Peptidylprolyl isomerase (Y18D10A.19), Caenorhabditis elegans

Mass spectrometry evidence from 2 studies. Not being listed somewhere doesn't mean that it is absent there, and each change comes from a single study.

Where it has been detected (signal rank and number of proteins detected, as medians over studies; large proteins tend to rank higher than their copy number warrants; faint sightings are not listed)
  L4 larva	no. 180 of 6000 (1 study)
  whole body	no. 930 of 5800 (2 studies, 140 to 1700)

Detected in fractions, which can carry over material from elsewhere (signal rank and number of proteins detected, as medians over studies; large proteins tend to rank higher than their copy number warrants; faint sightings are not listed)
  L4 larva, mitochondria	no. 720 of 5900 (1 study)